Trypanosoma cruzi TCDM_01100 (N-acetyltransferase subunit Nat1)

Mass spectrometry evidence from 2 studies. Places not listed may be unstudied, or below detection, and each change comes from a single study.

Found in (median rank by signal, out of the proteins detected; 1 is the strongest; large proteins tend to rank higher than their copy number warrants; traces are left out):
- cultured cells	rank 610 of 3400 (2 studies, 440 to 780)
- cultured cells (Trypanosoma cruzi with Rattus norvegicus)	rank 760 of 3100 (1 study)

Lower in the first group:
- Trypanosoma cruzi Sylvio X10 metacyclic trypomastigotes purified from culture vs Trypanosoma cruzi Sylvio X10 epimastigotes from axenic culture | metacyclic trypomastigotes vs epimastigotes | 1.3-fold (n=4)
- Trypanosoma cruzi Sylvio X10 amastigotes purified from infected H9-C2 cardiomyocyte cultures vs Trypanosoma cruzi Sylvio X10 epimastigotes from axenic culture | amastigotes vs epimastigotes | 1.6-fold (n=4)